Title: CELE_T24B8.2, Charged multivesicular body protein 7, Caenorhabditis elegans

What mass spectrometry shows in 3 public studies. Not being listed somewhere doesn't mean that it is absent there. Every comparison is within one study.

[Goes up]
- UV-B (60 mJ/cm2, 6 h) vs mock treatment — whole L1 larvae of Caenorhabditis elegans lin-52(n771) mutants — 1.6-fold (n=5)
- day 15 vs day 1 of adulthood, wild type — whole adult C. elegans worms — 3.5-fold (n=4)
- cisplatin (300 ug/ml, 6 h) vs untreated, in sek-1 mutants — 1-day-old adult Caenorhabditis elegans sek-1 mutant worms — 1.4-fold (n=4)

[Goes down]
- daf-2(e1370) vs wild type, both at day 15 of adulthood — whole adult C. elegans worms — 3-fold (n=4)